## Rpl24 (TRASH domain-containing protein), Cavia porcellus [A0A286X7X2]

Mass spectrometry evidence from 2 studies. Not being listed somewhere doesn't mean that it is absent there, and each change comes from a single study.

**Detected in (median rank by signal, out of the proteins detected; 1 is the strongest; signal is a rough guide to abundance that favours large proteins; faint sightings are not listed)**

- choroid  no. 560 of 6700 (1 study)
- retina  no. 760 of 6600 (1 study)
- sclera  no. 890 of 6100 (1 study)

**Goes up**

- aortic constriction plus isoproterenol heart failure vs sham control — left ventricle free wall of guinea pig hearts — 1.5x (n=4)